SMC hinge domain-containing protein (I79_020720) in Cricetulus griseus

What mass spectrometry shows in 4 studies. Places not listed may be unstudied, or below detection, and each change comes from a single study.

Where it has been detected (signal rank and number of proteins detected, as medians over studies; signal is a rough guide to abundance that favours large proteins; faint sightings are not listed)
• CHO-K1 cells  no. 480 of 4400 (3 studies, 330 to 1100)
• CHO-K1GS cells  no. 1300 of 4700 (1 study)

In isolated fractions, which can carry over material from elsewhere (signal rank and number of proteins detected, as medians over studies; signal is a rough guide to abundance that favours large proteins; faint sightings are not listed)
• CHO cells, subcellular fractions pooled  no. 880 of 4600 (1 study)